# RAB4A, Ras-related protein Rab-4, Macaca fascicularis

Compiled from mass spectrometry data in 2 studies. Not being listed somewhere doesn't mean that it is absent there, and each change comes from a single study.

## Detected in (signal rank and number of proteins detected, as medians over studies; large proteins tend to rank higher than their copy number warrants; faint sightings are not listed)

spinal cord	no. 2300 of 5200 (1 study)
cerebral cortex	no. 2500 of 5300 (1 study)
liver	no. 2800 of 4300 (1 study)